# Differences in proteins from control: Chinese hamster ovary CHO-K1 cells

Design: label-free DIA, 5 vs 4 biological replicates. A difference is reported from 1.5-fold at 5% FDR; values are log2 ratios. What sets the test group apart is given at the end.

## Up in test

| gene | protein id | protein name | log2 ratio | consistent replicates |
| --- | --- | --- | --- | --- |
| I79_012522 | G3HP19 | FAM75-like protein C9orf79 | +2.0 | 5/5 |
| I79_013735 | G3HSA6 | Solute carrier family 13 member 5 | +2.0 | 5/5 |
| I79_022263 | G3IEV8 | Testin-2 | +1.9 | 5/5 |
| Leprot | G3HY61 | Leptin receptor gene-related protein | +1.9 | 5/5 |
| I79_015176 | G3HW28 | Unconventional myosin-Ia | +1.7 | 5/5 |
| I79_019618 | G3I7W9 | Dehydrogenase/reductase SDR family member 13 | +1.6 | 5/5 |
| I79_022500 | G3IFH8 | Zinc finger CCHC-type and RNA-binding motif-containing protein 1 | +1.5 | 5/5 |
| I79_014215 | G3HTI9 | Homocysteine-responsive endoplasmic reticulum-resident ubiquitin-like domain member 2 protein | +1.5 | 5/5 |
| I79_017048 | G3I105 | Forkhead box protein P4 | +1.5 | 5/5 |
| Yipf6 | G3IEA6 | Protein YIPF | +1.4 | 5/5 |
| I79_016905 | G3I0L7 | Dihydrolipoyllysine-residue succinyltransferase component of 2-oxoglutarate dehydrogenase complex, mitochondrial | +1.4 | 5/5 |
| I79_009237 | G3HF81 | Receptor expression-enhancing protein | +1.3 | 5/5 |
| Slc35f6 | G3GXR3 | Solute carrier family 35 member F6 | +1.2 | 5/5 |
| I79_008464 | G3HD87 | High mobility group protein B2 | +1.2 | 5/5 |
| I79_008087 | G3HC83 | Adenosine 3'-phospho 5'-phosphosulfate transporter 1 | +1.2 | 5/5 |
| Itfg2 | G3GUI4 | Integrin alpha FG-GAP repeat containing 2 | +1.2 | 5/5 |
| I79_011168 | G3HKE8 | AN1-type zinc finger protein 3 | +1.1 | 5/5 |
| I79_016476 | G3HZH3 | RNA helicase | +1.1 | 5/5 |
| I79_021005 | G3IBI4 | RNA helicase | +1.1 | 5/5 |
| I79_018625 | G3I581 | Prefoldin subunit 1 | +1.1 | 5/5 |
| I79_012089 | G3HMW2 | Small ribosomal subunit protein eS4 | +1.1 | 5/5 |
| I79_000357 | G3GS47 | UDP-D-xylose:beta-D-glucoside alpha-1,3-D-xylosyltransferase | +1.0 | 5/5 |
| I79_023163 | G3IH79 | Large ribosomal subunit protein eL34 | +1.0 | 5/5 |
| I79_008753 | G3HDY4 | Protein SSXT | +1.0 | 5/5 |
| H671_4g11780 | G3H736 | Protein EURL-like | +1.0 | 5/5 |
| GNAI3 | Q60397 | Guanine nucleotide-binding protein G(i) subunit alpha-3 | +1.0 | 5/5 |
| I79_003875 | G3H151 | 60S ribosomal protein L27 | +1.0 | 5/5 |
| I79_018057 | G3I3P7 | Cytochrome c, somatic | +1.0 | 5/5 |
| I79_025997 | G3IPS2 | Vesicle-fusing ATPase | +0.9 | 5/5 |
| Snx16 | G3I4E3 | Sorting nexin-16 | +0.9 | 5/5 |
| I79_015160 | G3HW12 | Tyrosine-protein kinase | +0.9 | 5/5 |
| I79_001691 | G3GVF4 | Eukaryotic translation initiation factor 3 subunit B | +0.9 | 5/5 |
| Fkbp11 | G3I6J6 | peptidylprolyl isomerase | +0.9 | 5/5 |
| I79_020445 | G3IA29 | Zinc finger Ran-binding domain-containing protein 2 | +0.9 | 5/5 |
| I79_017076 | G3I131 | BRI3-binding protein | +0.8 | 5/5 |
| I79_015603 | G3HX84 | Gelsolin | +0.8 | 5/5 |
| I79_014211 | G3HTI6 | 60S ribosomal protein L7a | +0.8 | 5/5 |
| I79_006301 | G3H7H0 | receptor protein serine/threonine kinase | +0.8 | 5/5 |
| Hras | G3I3F4 | small monomeric GTPase | +0.8 | 5/5 |
| I79_000611 | G3GSJ6 | Protein phosphatase inhibitor 2 | +0.8 | 5/5 |
| I79_023633 | G3IIG4 | 60S ribosomal protein L7 | +0.8 | 5/5 |
| ctsz | Q9EPP7 | cathepsin X | +0.8 | 5/5 |
| I79_009233 | G3HF77 | Small ribosomal subunit protein uS19 | +0.7 | 5/5 |
| I79_011363 | G3HKY0 | High mobility group protein B2 | +0.7 | 5/5 |
| I79_025709 | G3IP10 | Calcium-binding and coiled-coil domain-containing protein 1 | +0.7 | 5/5 |
| I79_018616 | G3I572 | Small ubiquitin-related modifier | +0.7 | 5/5 |
| LOC100764225 | G3GZH9 | PEST proteolytic signal-containing nuclear protein | +0.7 | 5/5 |
| I79_009660 | G3HGD6 | tRNA N(3)-cytidine methyltransferase | +0.7 | 5/5 |
| I79_014319 | G3HTT9 | Condensin-2 complex subunit G2 | +0.7 | 5/5 |
| LOC100774845 | G3H2T4 | Histone H2B | +0.7 | 5/5 |
| I79_005392 | G3H523 | Putative E3 ubiquitin-protein ligase HERC1 | +0.7 | 5/5 |
| I79_023583 | G3IIB5 | Secretory carrier-associated membrane protein | +0.7 | 5/5 |
| Emc4 | G3HIG8 | ER membrane protein complex subunit 4 | +0.7 | 5/5 |
| I79_013976 | G3HSX7 | Calcium-transporting ATPase | +0.7 | 5/5 |
| I79_004206 | G3H206 | Protein FAM76A | +0.7 | 5/5 |
| I79_024430 | G3IKM7 | Integrator complex subunit 12 | +0.7 | 5/5 |
| I79_005678 | G3H5T7 | Chromobox protein-like 1 | +0.7 | 5/5 |
| Clcn7 | G3HBX6 | Chloride channel protein | +0.7 | 5/5 |
| Plscr3 | G3GY88 | Phospholipid scramblase | +0.7 | 5/5 |
| Maged2 | G3H7S8 | MAGE family member D2 | +0.6 | 5/5 |
| Cisd3 | G3H5V7 | CDGSH iron sulfur domain 3 | +0.6 | 5/5 |
| I79_010802 | G3HJF7 | Suppressor of IKBKE 1 | +0.6 | 5/5 |
| Erlec1 | G3HFL2 | Endoplasmic reticulum lectin | +0.6 | 5/5 |
| H671_1g2776 | G3HZE3 | Sialidase-1 | +0.6 | 5/5 |
| I79_014308 | G3HTT0 | mRNA turnover protein 4-like | +0.6 | 5/5 |
| I79_016278 | G3HYY5 | Zinc finger protein 428 | +0.6 | 3/3 |
| Igfbp4 | G3I5N6 | Insulin-like growth factor-binding protein 4 | +0.6 | 5/5 |
| I79_019458 | G3I7G8 | Transmembrane protein 201 | +0.6 | 5/5 |
| I79_011057 | G3HK42 | Large ribosomal subunit protein eL30 | +0.6 | 5/5 |
| H671_3g8581 | G3GV65 | Putative MLN64 domain like protein | +0.6 | 5/5 |
| Cnpy2 | G3HRP2 | Canopy FGF signaling regulator 2 | +0.6 | 5/5 |
| Plp2 | G3HNB8 | Proteolipid protein 2 | +0.6 | 5/5 |

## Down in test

| gene | accession | name | log2 ratio | consistent replicates |
| --- | --- | --- | --- | --- |
| Pja1 | G3HZN5 | E3 ubiquitin-protein ligase Praja-1 isoform X1 | -1.2 | 5/5 |
| I79_018158 | G3I3Y7 | Glutathione S-transferase | -1.1 | 5/5 |
| I79_012101 | G3HMX1 | glyceraldehyde-3-phosphate dehydrogenase (phosphorylating) | -1.1 | 3/3 |
| I79_002057 | G3GWD6 | Ellis-van Creveld syndrome protein-like | -0.8 | 5/5 |
| I79_012278 | G3HND9 | Putative RNA-binding protein 3 | -0.6 | 5/5 |

The two groups: ArtB subunit (7.25 µg/ml, 4 h) vs buffer. ArtAB is an AB5 toxin from multidrug-resistant Salmonella Typhimurium DT104: a single enzymatic A subunit, related to the ADP-ribosylating subunit of pertussis toxin, sits on a ring of five B subunits that bind glycans on the host cell surface. Here serum-starved CHO-K1 cells were exposed for four hours to the purified ArtB binding pentamer alone, at a dose equimolar to the holotoxin, and compared with cells given the buffer vehicle. Because ArtB lacks the enzymatic subunit, any response reflects receptor binding and uptake rather than toxin enzymatic activity. Contrary to the usual view of the binding pentamer as a largely inert carrier, in this study ArtB alone altered the proteome more than the holotoxin, which produced no significant protein changes at 4 h.

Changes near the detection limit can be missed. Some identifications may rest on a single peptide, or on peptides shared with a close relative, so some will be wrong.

Several of the raised proteins are membrane residents of the ER and Golgi, among them a HERPUD-type ER stress protein, YIPF6, a receptor expression-enhancing protein and the PAPS transporter, together with a few ribosomal proteins. The fold changes are modest and many of the top hits are low-abundance proteins, so individual rows deserve caution. Although the holotoxin carries the same binding pentamer, in this study it produced no significant protein changes at 4 h, and many proteins raised by ArtB were also higher with ArtB than with the holotoxin.